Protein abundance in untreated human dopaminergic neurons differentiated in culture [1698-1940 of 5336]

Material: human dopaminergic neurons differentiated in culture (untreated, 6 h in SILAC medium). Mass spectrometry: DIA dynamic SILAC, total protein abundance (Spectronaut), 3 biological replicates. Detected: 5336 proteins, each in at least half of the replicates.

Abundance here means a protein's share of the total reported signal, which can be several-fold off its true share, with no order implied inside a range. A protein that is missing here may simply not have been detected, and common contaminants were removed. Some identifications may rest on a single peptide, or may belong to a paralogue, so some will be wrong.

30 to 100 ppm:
Gene name,Description
A4GNT,"Alpha-1,4-N-acetylglucosaminyltransferase"
ACACA,Acetyl-CoA carboxylase 1
ADGB,Androglobin
ADNP,Activity-dependent neuroprotector homeobox protein
ADPRS,ADP-ribosylhydrolase ARH3
AGAP3,"Arf-GAP with GTPase, ANK repeat and PH domain-containing protein 3"
AGFG1,Arf-GAP domain and FG repeat-containing protein 1
AGPS,"Alkyldihydroxyacetonephosphate synthase, peroxisomal"
AHNAK,Neuroblast differentiation-associated protein AHNAK
AIDA,"Axin interactor, dorsalization-associated protein"
AKAP8L,A-kinase anchor protein 8-like
AKAP9,A-kinase anchor protein 9
AKR1C2,Aldo-keto reductase family 1 member C2
AMIGO1,Amphoterin-induced protein 1
ANKMY2,Ankyrin repeat and MYND domain-containing protein 2
APRT,Adenine phosphoribosyltransferase
ARHGAP35,Rho GTPase-activating protein 35
ARSB,Arylsulfatase B
ATP5MJ,"ATP synthase F(0) complex subunit j, mitochondrial"
ATP6V1D,V-type proton ATPase subunit D
B4GAT1,"Beta-1,4-glucuronyltransferase 1"
BCAS2,Pre-mRNA-splicing factor SPF27
BCR,Breakpoint cluster region protein
BPHL,Serine hydrolase BPHL
CAB39L,Calcium-binding protein 39-like
CACNA2D3,Voltage-dependent calcium channel subunit alpha-2/delta-3
CALB1,Calbindin
CAMK2G,Calcium/calmodulin-dependent protein kinase type II subunit gamma
CAMKV,CaM kinase-like vesicle-associated protein
CASTOR2,Cytosolic arginine sensor for mTORC1 subunit 2
CD59,CD59 glycoprotein
CDC34,Ubiquitin-conjugating enzyme E2 R1
CDC42BPA,Serine/threonine-protein kinase MRCK alpha
CDC42BPB,Serine/threonine-protein kinase MRCK beta
CDK11B,Cyclin-dependent kinase 11B
CELF3,CUGBP Elav-like family member 3
CELF5,CUGBP Elav-like family member 5
CEND1,Cell cycle exit and neuronal differentiation protein 1
CHCHD6,MICOS complex subunit MIC25
CHERP,Calcium homeostasis endoplasmic reticulum protein
CHMP3,Charged multivesicular body protein 3
CHMP6,Charged multivesicular body protein 6
CLNS1A,Methylosome subunit pICln
CNN2,Calponin-2
CNOT1,CCR4-NOT transcription complex subunit 1
CORO2B,Coronin-2B
CPNE3,Copine-3
CSTF1,Cleavage stimulation factor subunit 1
CUL4B,Cullin-4B
CYTH2,Cytohesin-2
DDX42,ATP-dependent RNA helicase DDX42
DERL1,Derlin-1
DGUOK,"Deoxyguanosine kinase, mitochondrial"
DIP2B,Disco-interacting protein 2 homolog B
DLG3,Disks large homolog 3
DLG4,Discs large MAGUK scaffold protein 4
DMTN,Dematin
DNAJB11,DnaJ homolog subfamily B member 11
DNAJB6,DnaJ homolog subfamily B member 6
DTYMK,Thymidylate kinase
EBP,"3-beta-hydroxysteroid-Delta(8),Delta(7)-isomerase"
EEA1,Early endosome antigen 1
EFNB3,Ephrin-B3
EIF1AX,"Eukaryotic translation initiation factor 1A, X-chromosomal"
EIF2B1,Translation initiation factor eIF2B subunit alpha
EIF3K,Eukaryotic translation initiation factor 3 subunit K
EIF4G3,Eukaryotic translation initiation factor 4 gamma 3
EML4,Echinoderm microtubule-associated protein-like 4
EPN1,Epsin-1
ETHE1,"Persulfide dioxygenase ETHE1, mitochondrial"
EVL,Ena/VASP-like protein
EXOC4,Exocyst complex component 4
FAF2,FAS-associated factor 2
FAM171A2,Protein FAM171A2
FIP1L1,Pre-mRNA 3'-end-processing factor FIP1
FLYWCH2,FLYWCH family member 2
FN3KRP,Ketosamine-3-kinase
FXR1,RNA-binding protein FXR1
GAPVD1,GTPase-activating protein and VPS9 domain-containing protein 1
GATD1,Glutamine amidotransferase-like class 1 domain-containing protein 1
GCSH,"Glycine cleavage system H protein, mitochondrial"
GFUS,GDP-L-fucose synthase
GNG12,Guanine nucleotide-binding protein G(I)/G(S)/G(O) subunit gamma-12
GRIPAP1,GRIP1-associated protein 1
HDAC6,Protein deacetylase HDAC6
HDDC2,5'-deoxynucleotidase HDDC2
HDLBP,Vigilin
HEBP2,Heme-binding protein 2
HNMT,Histamine N-methyltransferase
HOOK3,Hook microtubule tethering protein 3
HPCAL1,Hippocalcin-like protein 1
IARS2,"Isoleucine--tRNA ligase, mitochondrial"
IFT27,Intraflagellar transport protein 27 homolog
IGBP1,Immunoglobulin-binding protein 1
ISOC1,Isochorismatase domain-containing protein 1
ITGB1,Integrin beta-1
ITPA,Inosine triphosphate pyrophosphatase
IWS1,Protein IWS1 homolog
KALRN,Kalirin
KCTD12,BTB/POZ domain-containing protein KCTD12
KHDRBS3,"KH domain-containing, RNA-binding, signal transduction-associated protein 3"
KLC2,Kinesin light chain 2
KPNA3,Importin subunit alpha-4
LAMP5,Lysosome-associated membrane glycoprotein 5
LARP1,La-related protein 1
LDB1,LIM domain-binding protein 1
LGALS3BP,Galectin-3-binding protein
LLGL1,Lethal(2) giant larvae protein homolog 1
LSM14B,Protein LSM14 homolog B
LY6H,Lymphocyte antigen 6H
MAB21L2,Protein mab-21-like 2
MAPK10,Mitogen-activated protein kinase 10
MOB2,MOB kinase activator 2
MPDU1,Mannose-P-dolichol utilization defect 1 protein
MPP2,MAGUK p55 scaffold protein 2
MRPS23,Small ribosomal subunit protein mS23
MVD,Diphosphomevalonate decarboxylase
NAA10,N-alpha-acetyltransferase 10
NAA15,"N-alpha-acetyltransferase 15, NatA auxiliary subunit"
NAXD,ATP-dependent (S)-NAD(P)H-hydrate dehydratase
NCBP2,Nuclear cap-binding protein subunit 2
NCK2,Cytoplasmic protein NCK2
NDRG2,Protein NDRG2
NDRG4,Protein NDRG4
NDUFA11,NADH dehydrogenase [ubiquinone] 1 alpha subcomplex subunit 11
NDUFA2,NADH dehydrogenase [ubiquinone] 1 alpha subcomplex subunit 2
NDUFA3,NADH dehydrogenase [ubiquinone] 1 alpha subcomplex subunit 3
NDUFAF3,NADH dehydrogenase [ubiquinone] 1 alpha subcomplex assembly factor 3
NDUFB2,"NADH dehydrogenase [ubiquinone] 1 beta subcomplex subunit 2, mitochondrial"
NDUFS6,"NADH dehydrogenase [ubiquinone] iron-sulfur protein 6, mitochondrial"
NDUFS7,"NADH dehydrogenase [ubiquinone] iron-sulfur protein 7, mitochondrial"
NEGR1,Neuronal growth regulator 1
NMT1,Glycylpeptide N-tetradecanoyltransferase 1
NRBP1,Nuclear receptor binding protein 1
NRCAM,Neuronal cell adhesion molecule
NUDT10,Diphosphoinositol polyphosphate phosphohydrolase 3-alpha
NUDT3,Diphosphoinositol polyphosphate phosphohydrolase 1
NUP98,Nuclear pore complex protein Nup98-Nup96
OAT,"Ornithine aminotransferase, mitochondrial"
OGT,UDP-N-acetylglucosamine--peptide N-acetylglucosaminyltransferase 110 kDa subunit
PACSIN2,Protein kinase C and casein kinase substrate in neurons protein 2
PANX1,Pannexin-1
PC,"Pyruvate carboxylase, mitochondrial"
PCBD1,Pterin-4-alpha-carbinolamine dehydratase
PCCB,"Propionyl-CoA carboxylase beta chain, mitochondrial"
PDE12,"2',5'-phosphodiesterase 12"
PELP1,"Proline-, glutamic acid- and leucine-rich protein 1"
PFKL,"ATP-dependent 6-phosphofructokinase, liver type"
PGAP1,GPI inositol-deacylase
PIP4K2B,Phosphatidylinositol 5-phosphate 4-kinase type-2 beta
PIP5K1A,Phosphatidylinositol 4-phosphate 5-kinase type-1 alpha
PITPNC1,Cytoplasmic phosphatidylinositol transfer protein 1
PLXNA4,Plexin-A4
PMPCA,Mitochondrial-processing peptidase subunit alpha
PNPT1,"Polyribonucleotide nucleotidyltransferase 1, mitochondrial"
POLR2A,DNA-directed RNA polymerase II subunit RPB1
POLR2E,"DNA-directed RNA polymerases I, II, and III subunit RPABC1"
PPFIA3,Liprin-alpha-3
PPM1E,Protein phosphatase 1E
PPP1R14B,Protein phosphatase 1 regulatory subunit 14B
PPP1R14C,Protein phosphatase 1 regulatory subunit 14C
PPP1R2,Protein phosphatase inhibitor 2
PPP1R9A,Neurabin-1
PPP3CC,Serine/threonine-protein phosphatase 2B catalytic subunit gamma isoform
PPP6C,Serine/threonine-protein phosphatase 6 catalytic subunit
PRICKLE2,Prickle-like protein 2
PRPF6,Pre-mRNA-processing factor 6
PRR36,Proline-rich protein 36
PSEN2,Presenilin-2
PSMD5,26S proteasome non-ATPase regulatory subunit 5
PSPH,Phosphoserine phosphatase
QKI,KH domain-containing RNA-binding protein QKI
RAB22A,Ras-related protein Rab-22A
RAB3GAP2,Rab3 GTPase-activating protein non-catalytic subunit
RAB4B,Ras-related protein Rab-4B
RABGGTA,Geranylgeranyl transferase type-2 subunit alpha
RABL6,Rab-like protein 6
RAC3,Rac family small GTPase 3
RAD23A,UV excision repair protein RAD23 homolog A
RAMAC,RNA guanine-N7 methyltransferase activating subunit
RANBP2,E3 SUMO-protein ligase RanBP2
RBM12B,RNA-binding protein 12B
RBM22,Pre-mRNA-splicing factor RBM22
RBM26,RNA binding motif protein 26
RBMXL1,"RNA binding motif protein, X-linked-like-1"
REEP5,Receptor expression-enhancing protein 5
RIDA,2-iminobutanoate/2-iminopropanoate deaminase
RPA3,Replication protein A 14 kDa subunit
RPRD1A,Regulation of nuclear pre-mRNA domain-containing protein 1A
RRAGA,Ras-related GTP-binding protein A
SBDS,Ribosome maturation protein SBDS
SCFD1,Sec1 family domain-containing protein 1
SEC11A,Signal peptidase complex catalytic subunit SEC11A
SEC23IP,SEC23-interacting protein
SFXN3,Sideroflexin-3
SGSH,N-sulphoglucosamine sulphohydrolase
SLC39A10,Zinc transporter ZIP10
SLCO3A1,Solute carrier organic anion transporter family member 3A1
SLTM,SAFB-like transcription modulator
SMARCA5,SWI/SNF-related matrix-associated actin-dependent regulator of chromatin subfamily A member 5
SMC3,Structural maintenance of chromosomes protein 3
SNW1,SNW domain-containing protein 1
SNX30,Sorting nexin-30
SPIN1,Spindlin-1
SPRYD4,SPRY domain-containing protein 4
SRP68,Signal recognition particle subunit SRP68
SRR,Serine racemase
SSBP2,Single-stranded DNA-binding protein 2
STUB1,E3 ubiquitin-protein ligase CHIP
SYN1,Synapsin-1
SYNGR1,Synaptogyrin-1
TBC1D17,TBC1 domain family member 17
THOP1,Thimet oligopeptidase
TIMM44,Mitochondrial import inner membrane translocase subunit TIM44
TIMM9,Mitochondrial import inner membrane translocase subunit Tim9
TLN2,Talin-2
TM9SF2,Transmembrane 9 superfamily member 2
TMED4,Transmembrane emp24 domain-containing protein 4
TMEM11,"Transmembrane protein 11, mitochondrial"
TNPO3,Transportin-3
TOM1L2,TOM1-like protein 2
TOP1,DNA topoisomerase 1
TRIO,Triple functional domain protein
TRIR,Telomerase RNA component interacting RNase
TSG101,Tumor susceptibility gene 101 protein
TSPAN7,Tetraspanin-7
TUSC3,Dolichyl-diphosphooligosaccharide--protein glycosyltransferase subunit TUSC3
TWF1,Twinfilin-1
TXNDC9,Thioredoxin domain-containing protein 9
UBE2O,(E3-independent) E2 ubiquitin-conjugating enzyme
UBL5,Ubiquitin-like protein 5
UBQLN2,Ubiquilin-2
UBQLN4,Ubiquilin-4
UBR4,E3 ubiquitin-protein ligase UBR4
UFC1,Ubiquitin-fold modifier-conjugating enzyme 1
UQCRH,"Cytochrome b-c1 complex subunit 6, mitochondrial"
VAC14,Protein VAC14 homolog
VPS18,Vacuolar protein sorting-associated protein 18 homolog
VPS45,Vacuolar protein sorting-associated protein 45
WARS1,"Tryptophan--tRNA ligase, cytoplasmic"
WDR37,WD repeat-containing protein 37
YIPF1,Protein YIPF1
ZNF512,Zinc finger protein 512